**RPL10 Large ribosomal subunit protein uL16, Macaca fascicularis**

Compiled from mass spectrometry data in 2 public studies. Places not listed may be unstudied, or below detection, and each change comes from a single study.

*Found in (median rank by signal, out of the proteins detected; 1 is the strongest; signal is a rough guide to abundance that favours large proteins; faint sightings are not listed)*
• liver [rank 820 of 4300 (1 study)]
• cerebral cortex [rank 1600 of 5300 (1 study)]
• spinal cord [rank 1700 of 5200 (1 study)]